**Oryza sativa Thioredoxin-like protein CXXS1 (Os04g0629500) [Q0J9V5]**

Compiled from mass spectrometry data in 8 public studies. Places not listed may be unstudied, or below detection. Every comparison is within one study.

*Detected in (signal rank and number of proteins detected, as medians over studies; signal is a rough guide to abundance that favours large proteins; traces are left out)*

• seedling — rank 720 of 4200 (1 study)
• shoot — rank 1100 of 4300 (1 study)
• shoot (Oryza sativa with Rhizoctonia solani) — rank 1100 of 4300 (1 study)
• seed — rank 1700 of 6000 (1 study)
• leaf — rank 1900 of 6800 (6 studies, 830 to 3600)
• leaf (Oryza sativa with Magnaporthe oryzae) — rank 1300 of 2300 (1 study)

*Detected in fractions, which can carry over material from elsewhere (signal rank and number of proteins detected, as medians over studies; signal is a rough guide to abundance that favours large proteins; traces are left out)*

• shoot, extracellular vesicles — rank 690 of 3900 (1 study)

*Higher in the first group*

• 150 mM NaCl (12 h) vs untreated — leaves of two-week-old hydroponically grown rice plants — 1.6× (n=3)